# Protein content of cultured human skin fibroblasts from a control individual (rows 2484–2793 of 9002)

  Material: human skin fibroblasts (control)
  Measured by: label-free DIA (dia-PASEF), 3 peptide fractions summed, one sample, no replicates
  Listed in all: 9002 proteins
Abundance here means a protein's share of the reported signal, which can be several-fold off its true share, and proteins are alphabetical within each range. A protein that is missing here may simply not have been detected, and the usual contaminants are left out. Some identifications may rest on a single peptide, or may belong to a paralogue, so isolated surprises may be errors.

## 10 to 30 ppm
ABCC1 (Multidrug resistance-associated protein 1) [P33527]; ABL2 (Tyrosine-protein kinase ABL2) [P42684]; ACADM (Medium-chain specific acyl-CoA dehydrogenase, mitochondrial) [P11310]; ACE (Angiotensin-converting enzyme) [P12821]; ACOX2 (Peroxisomal acyl-coenzyme A oxidase 2) [Q99424]; AGL (Glycogen debranching enzyme) [P35573]; AKR1C2 (Aldo-keto reductase family 1 member C2) [P52895]; AKR1C3 (Aldo-keto reductase family 1 member C3) [P42330]; ALDH16A1 (Aldehyde dehydrogenase family 16 member A1) [Q8IZ83]; ALKBH3 (Alpha-ketoglutarate-dependent dioxygenase alkB homolog 3) [Q96Q83]; ALYREF (Aly/REF export factor) [E9PB61]; ANKS1B (Ankyrin repeat and sterile alpha motif domain-containing protein 1B) [Q7Z6G8]; ANO6 (Anoctamin-6) [Q4KMQ2]; APBA1 (Amyloid-beta A4 precursor protein-binding family A member 1) [Q02410]; APOO (MICOS complex subunit MIC26) [Q9BUR5]; ARF1 (ADP-ribosylation factor) [A0A8V8TNZ5]; ARFIP2 (Arfaptin-2) [P53365]; ARHGEF17 (Rho guanine nucleotide exchange factor 17) [Q96PE2]; ARHGEF2 (Rho guanine nucleotide exchange factor 2) [Q92974]; ARL6IP1 (ADP-ribosylation factor-like protein 6-interacting protein 1) [Q15041]; ATP6AP1 (V-type proton ATPase subunit S1) [Q15904].
ATXN2 (Ataxin 2) [A0A2R8Y5A6]; AVEN (Cell death regulator Aven) [Q9NQS1]; AXL (Tyrosine-protein kinase receptor UFO) [P30530]; BABAM1 (BRISC and BRCA1-A complex member 1) [Q9NWV8]; BCAR1 (Breast cancer anti-estrogen resistance protein 1) [P56945]; BLOC1S3 (Biogenesis of lysosome-related organelles complex 1 subunit 3) [Q6QNY0]; BMP2K (BMP-2-inducible protein kinase) [Q9NSY1]; BORCS8 (BLOC-1-related complex subunit 8) [Q96FH0]; BPNT1 (3'(2'),5'-bisphosphate nucleotidase 1) [O95861]; BRK1 (Protein BRICK1) [Q8WUW1]; BTN3A3 (Butyrophilin subfamily 3 member A3) [O00478]; C12orf57 (Protein C10) [Q99622]; C19orf53 (Leydig cell tumor 10 kDa protein homolog) [Q9UNZ5]; C4A (Complement C4-A) [P0C0L4]; C9orf78 (Splicing factor C9orf78) [Q9NZ63]; CACYBP (Calcyclin-binding protein) [Q9HB71]; CALHM2 (Calcium homeostasis modulator protein 2) [Q9HA72]; CAMKK1 (Calcium/calmodulin-dependent protein kinase kinase 1) [Q8N5S9]; CAPS (Calcyphosin) [Q13938]; CASP1 (Caspase-1) [P29466]; CC2D1A (Coiled-coil and C2 domain-containing protein 1A) [Q6P1N0].
CCDC80 (Coiled-coil domain-containing protein 80) [Q76M96]; CDC42BPA (Serine/threonine-protein kinase MRCK alpha) [Q5VT25]; CDC42BPB (Serine/threonine-protein kinase MRCK beta) [Q9Y5S2]; CDK4 (Cyclin-dependent kinase 4) [P11802]; CDK5RAP3 (CDK5 regulatory subunit-associated protein 3) [Q96JB5]; CDKN2AIP (CDKN2A-interacting protein) [Q9NXV6]; CDR2L (Cerebellar degeneration-related protein 2-like) [Q86X02]; CENPV (Centromere protein V) [Q7Z7K6]; CHID1 (Chitinase domain-containing protein 1) [Q9BWS9]; CHLSN (Protein cholesin) [Q9BRJ6]; CHMP7 (Charged multivesicular body protein 7) [Q8WUX9]; CIAO1 (Probable cytosolic iron-sulfur protein assembly protein CIAO1) [O76071]; CISD1 (CDGSH iron-sulfur domain-containing protein 1) [Q9NZ45]; CLIC3 (Chloride intracellular channel protein 3) [O95833]; CLMP (CXADR-like membrane protein) [Q9H6B4]; CLPP (ATP-dependent Clp protease proteolytic subunit, mitochondrial) [Q16740]; CNOT9 (CCR4-NOT transcription complex subunit 9) [Q92600]; COMMD5 (COMM domain-containing protein 5) [Q9GZQ3]; COPS5 (COP9 signalosome complex subunit 5) [Q92905]; COPS6 (COP9 signalosome complex subunit 6) [Q7L5N1]; COPS7A (COP9 signalosome complex subunit 7a) [Q9UBW8].
CORO1A (Coronin-1A) [P31146]; CRYBG1 (Beta/gamma crystallin domain-containing protein 1) [Q9Y4K1]; CST3 (Cystatin-C) [P01034]; CSTF3 (Cleavage stimulation factor subunit 3) [Q12996]; CTIF (CBP80/20-dependent translation initiation factor) [O43310]; CUL2 (Cullin-2) [Q13617]; CXorf38 (Uncharacterized protein CXorf38) [Q8TB03]; CYBC1 (Essential for reactive oxygen species protein) [A0A8V8TM96]; CYC1 (Cytochrome c1, heme protein, mitochondrial) [P08574]; DAD1 (Dolichyl-diphosphooligosaccharide--protein glycosyltransferase subunit DAD1) [P61803]; DHRS1 (Dehydrogenase/reductase SDR family member 1) [Q96LJ7]; DKC1 (H/ACA ribonucleoprotein complex subunit DKC1) [O60832]; DNAJA2 (DnaJ homolog subfamily A member 2) [O60884]; DNAJA3 (DnaJ homolog subfamily A member 3, mitochondrial) [Q96EY1]; DNAJC13 (DnaJ homolog subfamily C member 13) [O75165]; E2F4 (Transcription factor E2F4) [Q16254]; EDRF1 (Erythroid differentiation-related factor 1) [Q3B7T1]; EGFR (Epidermal growth factor receptor) [P00533]; EIF3F (Eukaryotic translation initiation factor 3 subunit F) [O00303]; EIF4E2 (Eukaryotic translation initiation factor 4E type 2) [O60573]; ELN (Elastin) [P15502].
EMC8 (ER membrane protein complex subunit 8) [O43402]; ENPP1 (Ectonucleotide pyrophosphatase/phosphodiesterase family member 1) [P22413]; ERO1A (ERO1-like protein alpha) [Q96HE7]; EXOC6B (Exocyst complex component 6B) [Q9Y2D4]; EXOC8 (Exocyst complex component 8) [Q8IYI6]; FAM32A (Protein FAM32A) [Q9Y421]; FAM98C (Protein FAM98C) [Q17RN3]; FAT1 (Protocadherin Fat 1) [Q14517]; FHL3 (Four and a half LIM domains protein 3) [Q13643]; FKBP14 (Peptidyl-prolyl cis-trans isomerase FKBP14) [Q9NWM8]; FLOT2 (Flotillin-2) [Q14254]; FLYWCH2 (FLYWCH family member 2) [Q96CP2]; FMNL3 (Formin-like protein 3) [Q8IVF7]; FUS (RNA-binding protein FUS) [P35637]; GAMT (Guanidinoacetate N-methyltransferase) [Q14353]; GAPVD1 (GTPase-activating protein and VPS9 domain-containing protein 1) [Q14C86]; GBP1 (Guanylate-binding protein 1) [P32455]; GGA1 (ADP-ribosylation factor-binding protein GGA1) [Q9UJY5]; GPN3 (GPN-loop GTPase 3) [Q9UHW5]; GREM2 (Gremlin-2) [Q9H772]; GUK1 (Guanylate kinase) [Q16774].
HECTD1 (E3 ubiquitin-protein ligase HECTD1) [Q9ULT8]; HECW2 (E3 ubiquitin-protein ligase HECW2) [Q9P2P5]; HEMK2 (Methyltransferase HEMK2) [Q9Y5N5]; HMGN2 (Non-histone chromosomal protein HMG-17) [P05204]; HS1BP3 (HCLS1-binding protein 3) [Q53T59]; HSPA12A (Heat shock 70 kDa protein 12A) [O43301]; HSPA13 (Heat shock 70 kDa protein 13) [P48723]; HSPA4L (Heat shock 70 kDa protein 4L) [O95757]; HTATSF1 (17S U2 SnRNP complex component HTATSF1) [O43719]; HUWE1 (E3 ubiquitin-protein ligase HUWE1) [Q7Z6Z7]; IFIT1 (Antiviral innate immune response effector IFIT1) [P09914]; IFIT2 (Interferon-induced protein with tetratricopeptide repeats 2) [P09913]; IRS2 (Insulin receptor substrate 2) [Q9Y4H2]; ITGB5 (Integrin beta-5) [P18084]; KPNA2 (Importin subunit alpha-1) [P52292]; LAS1L (Ribosomal biogenesis protein LAS1L) [Q9Y4W2]; LLGL1 (Lethal(2) giant larvae protein homolog 1) [Q15334]; LOXL4 (Lysyl oxidase homolog 4) [Q96JB6]; LSM4 (U6 snRNA-associated Sm-like protein LSm4) [Q9Y4Z0]; LYPLA2 (Acyl-protein thioesterase 2) [O95372]; LZIC (Protein LZIC) [Q8WZA0].
MACROH2A1 (Core histone macro-H2A.1) [O75367]; MAGT1 (Dolichyl-diphosphooligosaccharide--protein glycosyltransferase subunit MAGT1) [Q9H0U3]; MALT1 (Mucosa-associated lymphoid tissue lymphoma translocation protein 1) [Q9UDY8]; MAP2K2 (Dual specificity mitogen-activated protein kinase kinase 2) [P36507]; MAP3K20 (Mitogen-activated protein kinase kinase kinase 20) [Q9NYL2]; MAPK7 (Mitogen-activated protein kinase 7) [Q13164]; MAPRE2 (Microtubule-associated protein RP/EB family member 2) [Q15555]; MCM3 (DNA replication licensing factor MCM3) [P25205]; ME2 (NAD-dependent malic enzyme, mitochondrial) [P23368]; MEAF6 (Chromatin modification-related protein MEAF6) [Q9HAF1]; MEAK7 (MTOR-associated protein MEAK7) [Q6P9B6]; MED11 (Mediator of RNA polymerase II transcription subunit 11) [Q9P086]; MIB1 (E3 ubiquitin-protein ligase MIB1) [Q86YT6]; MKRN2 (E3 ubiquitin-protein ligase makorin-2) [Q9H000]; MMAB (Corrinoid adenosyltransferase MMAB) [Q96EY8]; MPZL1 (Myelin protein zero-like protein 1) [O95297]; MRI1 (Methylthioribose-1-phosphate isomerase) [Q9BV20]; MRPL11 (Large ribosomal subunit protein uL11m) [Q9Y3B7]; MRPL21 (Large ribosomal subunit protein bL21m) [Q7Z2W9]; MRPL30 (Large ribosomal subunit protein uL30m) [Q8TCC3]; MRPL51 (Large ribosomal subunit protein mL51) [Q4U2R6].
MRPS18A (Large ribosomal subunit protein mL66) [Q9NVS2]; MRPS34 (Small ribosomal subunit protein mS34) [P82930]; MRPS6 (Small ribosomal subunit protein bS6m) [P82932]; MTAP (S-methyl-5'-thioadenosine phosphorylase) [Q13126]; MTCH2 (Mitochondrial carrier homolog 2) [E9PIE4]; MX2 (Interferon-induced GTP-binding protein Mx2) [P20592]; MYO5A (Unconventional myosin-Va) [Q9Y4I1]; MYO9B (Unconventional myosin-IXb) [Q13459]; NAE1 (NEDD8-activating enzyme E1 regulatory subunit) [Q13564]; NAV1 (Neuron navigator 1) [A0A8I5KSE4]; NDUFB10 (NADH dehydrogenase [ubiquinone] 1 beta subcomplex subunit 10) [O96000]; NDUFS4 (NADH dehydrogenase [ubiquinone] iron-sulfur protein 4, mitochondrial) [O43181]; NFKBIE (NF-kappa-B inhibitor epsilon) [O00221]; NLN (Neurolysin, mitochondrial) [Q9BYT8]; NOB1 (RNA-binding protein NOB1) [Q9ULX3]; NOP10 (H/ACA ribonucleoprotein complex subunit 3) [Q9NPE3]; NOTCH3 (Neurogenic locus notch homolog protein 3) [Q9UM47]; NPEPPS (Puromycin-sensitive aminopeptidase) [P55786]; NRBF2 (Nuclear receptor-binding factor 2) [Q96F24]; NT5C2 (Cytosolic purine 5'-nucleotidase) [P49902]; NUP214 (Nuclear pore complex protein Nup214) [P35658].
NUP54 (Nucleoporin p54) [Q7Z3B4]; NUP93 (Nuclear pore complex protein Nup93) [Q8N1F7]; OGFOD3 (2-oxoglutarate and iron-dependent oxygenase domain-containing protein 3) [Q6PK18]; OPA1 (Dynamin-like GTPase OPA1, mitochondrial) [O60313]; OS9 (Protein OS-9) [Q13438]; OTUD6B (Deubiquitinase OTUD6B) [Q8N6M0]; PAAF1 (Proteasomal ATPase-associated factor 1) [Q9BRP4]; PARP4 (Protein mono-ADP-ribosyltransferase PARP4) [Q9UKK3]; PDCL3 (Phosducin-like protein 3) [Q9H2J4]; PDRG1 (p53 and DNA damage-regulated protein 1) [Q9NUG6]; PES1 (Pescadillo homolog) [O00541]; PEX11B (Peroxisomal membrane protein 11B) [O96011]; PGPEP1 (Pyroglutamyl-peptidase 1) [Q9NXJ5]; PHF14 (PHD finger protein 14) [O94880]; PHLDA3 (Pleckstrin homology-like domain family A member 3) [Q9Y5J5]; PI4KB (Phosphatidylinositol 4-kinase beta) [Q9UBF8]; PIP5K1C (Phosphatidylinositol 4-phosphate 5-kinase type-1 gamma) [O60331]; PIR (Pirin) [O00625]; PLEKHA1 (Pleckstrin homology domain-containing family A member 1) [Q9HB21]; PLRG1 (Pleiotropic regulator 1) [O43660]; PLSCR3 (Phospholipid scramblase 3) [Q9NRY6].
PLXNA3 (Plexin-A3) [P51805]; PMM2 (Phosphomannomutase 2) [O15305]; PMVK (Phosphomevalonate kinase) [Q15126]; POGLUT3 (Protein O-glucosyltransferase 3) [Q7Z4H8]; POLDIP3 (Polymerase delta-interacting protein 3) [Q9BY77]; PON2 (Paraoxonase) [A0A0J9YXF2]; PREP (Prolyl endopeptidase) [P48147]; PRP4K (Serine/threonine-protein kinase PRP4 homolog) [Q13523]; PRRC2A (Protein PRRC2A) [P48634]; PRRC2B (Protein PRRC2B) [Q5JSZ5]; PSME3 (Proteasome activator complex subunit 3) [P61289]; PSPH (Phosphoserine phosphatase) [P78330]; PTCD3 (Small ribosomal subunit protein mS39) [Q96EY7]; PTPN23 (Tyrosine-protein phosphatase non-receptor type 23) [Q9H3S7]; PYM1 (Partner of Y14 and mago) [Q9BRP8]; RAB12 (Ras-related protein Rab-12) [Q6IQ22]; RAB13 (Ras-related protein Rab-13) [P51153]; RAB5A (Ras-related protein Rab-5A) [P20339]; RAD21 (Double-strand-break repair protein rad21 homolog) [O60216]; RANBP2 (E3 SUMO-protein ligase RanBP2) [P49792]; RANBP6 (Ran-binding protein 6) [O60518].
RAPGEF1 (Rap guanine nucleotide exchange factor 1) [Q13905]; RASA3 (Ras GTPase-activating protein 3) [Q14644]; RBBP9 (Serine hydrolase RBBP9) [O75884]; RBPMS (RNA-binding protein with multiple splicing) [Q93062]; RHOT1 (Mitochondrial Rho GTPase 1) [Q8IXI2]; RHOT2 (Mitochondrial Rho GTPase 2) [Q8IXI1]; RNASET2 (Ribonuclease T2) [O00584]; RPA1 (Replication protein A 70 kDa DNA-binding subunit) [P27694]; RRAD (GTP-binding protein RAD) [P55042]; RRP12 (RRP12-like protein) [Q5JTH9]; RRP9 (U3 small nucleolar RNA-interacting protein 2) [O43818]; RSU1 (Ras suppressor protein 1) [Q15404]; S100A13 (Protein S100-A13) [Q99584]; S100A9 (Protein S100-A9) [P06702]; SAP130 (Histone deacetylase complex subunit SAP130) [Q9H0E3]; SBNO2 (Protein strawberry notch homolog 2) [Q9Y2G9]; SCAMP3 (Secretory carrier-associated membrane protein 3) [O14828]; SCIN (Scinderin) [Q9Y6U3]; SCPEP1 (Retinoid-inducible serine carboxypeptidase) [Q9HB40]; SEC63 (Translocation protein SEC63 homolog) [Q9UGP8]; SEL1L (Protein sel-1 homolog 1) [Q9UBV2].
SH3PXD2A (SH3 and PX domain-containing protein 2A) [Q5TCZ1]; SHFL (Shiftless antiviral inhibitor of ribosomal frameshifting protein) [Q9NUL5]; SIK3 (Serine/threonine-protein kinase SIK3) [H0Y4E8]; SKIC3 (Superkiller complex protein 3) [Q6PGP7]; SLC12A4 (Solute carrier family 12 member 4) [Q9UP95]; SLC25A20 (Mitochondrial carnitine/acylcarnitine carrier protein) [O43772]; SLC25A22 (Mitochondrial glutamate carrier 1) [Q9H936]; SLC7A1 (High affinity cationic amino acid transporter 1) [P30825]; SMAD4 (Mothers against decapentaplegic homolog 4) [Q13485]; SMIM13 (Small integral membrane protein 13) [P0DJ93]; SMIM20 (Small integral membrane protein 20) [Q8N5G0]; SNX5 (Sorting nexin-5) [Q9Y5X3]; SNX6 (Sorting nexin-6) [Q9UNH7]; SNX9 (Sorting nexin-9) [Q9Y5X1]; SORT1 (Sortilin) [Q99523]; SPTY2D1 (Protein SPT2 homolog) [Q68D10]; SRP19 (Signal recognition particle 19 kDa protein) [P09132]; SSH3 (Protein phosphatase Slingshot homolog 3) [Q8TE77]; SSRP1 (FACT complex subunit SSRP1) [Q08945]; STAT3 (Signal transducer and activator of transcription 3) [P40763]; STAU2 (Double-stranded RNA-binding protein Staufen homolog 2) [Q9NUL3].
STC2 (Stanniocalcin-2) [O76061]; STK24 (Serine/threonine-protein kinase 24) [Q9Y6E0]; STK38 (Serine/threonine-protein kinase 38) [Q15208]; STS (Steryl-sulfatase) [P08842]; STX5 (Syntaxin-5) [Q13190]; SUPT16H (FACT complex subunit SPT16) [Q9Y5B9]; SURF1 (Surfeit locus protein 1) [Q15526]; SZRD1 (SUZ RNA-binding domain-containing) [Q7Z422]; TACO1 (Translational activator of cytochrome c oxidase 1) [Q9BSH4]; TGFBI (Transforming growth factor-beta-induced protein ig-h3) [Q15582]; THOC6 (THO complex subunit 6) [Q86W42]; THOP1 (Thimet oligopeptidase) [P52888]; THUMPD1 (THUMP domain-containing protein 1) [Q9NXG2]; TIMP2 (Metalloproteinase inhibitor 2) [P16035]; TLE5 (TLE family member 5) [Q08117]; TMC4 (Voltage-gated chloride channel TMC4) [Q7Z404]; TMED2 (Transmembrane emp24 domain-containing protein 2) [Q15363]; TMEM237 (Transmembrane protein 237) [Q96Q45]; TMEM258 (Dolichyl-diphosphooligosaccharide--protein glycosyltransferase subunit TMEM258) [P61165]; TMEM30A (Cell cycle control protein 50A) [Q9NV96]; TOMM20 (Mitochondrial import receptor subunit TOM20 homolog) [Q15388].
TPPP3 (Tubulin polymerization-promoting protein family member 3) [Q9BW30]; TRADD (Tumor necrosis factor receptor type 1-associated DEATH domain protein) [Q15628]; TRAP1 (Heat shock protein 75 kDa, mitochondrial) [Q12931]; TRIM21 (E3 ubiquitin-protein ligase TRIM21) [P19474]; TRIP11 (Thyroid receptor-interacting protein 11) [Q15643]; TRIP12 (E3 ubiquitin-protein ligase) [H7C1L9]; TRIR (Telomerase RNA component interacting RNase) [Q9BQ61]; TRUB1 (Pseudouridylate synthase TRUB1) [Q8WWH5]; TSR3 (18S rRNA aminocarboxypropyltransferase) [Q9UJK0]; TST (Thiosulfate sulfurtransferase) [Q16762]; TTC9C (Tetratricopeptide repeat protein 9C) [Q8N5M4]; TUBA4A (Tubulin alpha-4A chain) [P68366]; UBA52 (Ubiquitin-ribosomal protein eL40 fusion protein) [M0R2S1]; UBE2D3 (Ubiquitin-conjugating enzyme E2 D3) [P61077]; UBTF (Nucleolar transcription factor 1) [P17480]; UBXN6 (UBX domain-containing protein 6) [Q9BZV1]; UQCC2 (Ubiquinol-cytochrome c reductase complex assembly factor 2) [Q9BRT2]; UQCRQ (Cytochrome b-c1 complex subunit 8) [O14949]; USP48 (Ubiquitin carboxyl-terminal hydrolase 48) [Q86UV5]; VCAN (Versican core protein) [P13611]; VPS11 (Vacuolar protein sorting-associated protein 11 homolog) [Q9H270].
VPS35L (VPS35 endosomal protein-sorting factor-like) [Q7Z3J2]; VPS37C (Vacuolar protein sorting-associated protein 37C) [A5D8V6]; VPS4A (Vacuolar protein sorting-associated protein 4A) [Q9UN37]; VPS8 (Vacuolar protein sorting-associated protein 8 homolog) [Q8N3P4]; WASF1 (Actin-binding protein WASF1) [Q92558]; WBP11 (WW domain-binding protein 11) [Q9Y2W2]; WNK1 (Serine/threonine-protein kinase WNK1) [Q9H4A3]; XPNPEP1 (Xaa-Pro aminopeptidase 1) [Q9NQW7]; XPO1 (Exportin-1) [O14980]; XRCC4 (DNA repair protein XRCC4) [Q13426]; XRN1 (5'-3' exoribonuclease 1) [Q8IZH2]; YJU2B (Probable splicing factor YJU2B) [P13994]; ZBTB20 (Zinc finger and BTB domain-containing protein 20) [Q9HC78]; ZFAND1 (AN1-type zinc finger protein 1) [Q8TCF1]; ZNF638 (Zinc finger protein 638) [Q14966]; ZW10 (Centromere/kinetochore protein zw10 homolog) [O43264].